== dapF-1 – Diaminopimelate epimerase in Pseudomonas putida [Q88GD4] ==

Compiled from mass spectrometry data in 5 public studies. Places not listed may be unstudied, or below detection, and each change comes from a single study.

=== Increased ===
• CRISPRi of PP_0812, PP_0815 vs control strain [Pseudomonas putida KT2440 isoprenol-producing CRISPRi strains]: 40x (n=3)

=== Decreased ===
• acetate vs glucose as carbon source [Pseudomonas putida KT2440 wild-type strain cultures]: 12x (n=3)
• glucose with acetate vs glucose alone [Pseudomonas putida KT2440 wild-type strain cultures]: 2.2x (n=3)
• evolved strain LSM1 vs parental strain JE3692, both in glucose minimal medium [cells of engineered Pseudomonas putida KT2440 strains]: 31x (n=4)
• 48 h vs 8 h in tubes [Pseudomonas putida KT2440 engineered strain 2595]: 2x (n=3)
• gacA E197K and fabB L77P double mutant vs parental strain, both grown in 100 mM acetate [genome-reduced Pseudomonas putida KT2440 SEM1.4 cells grown on acetate minimal medium]: quantified only in Parental (n=4)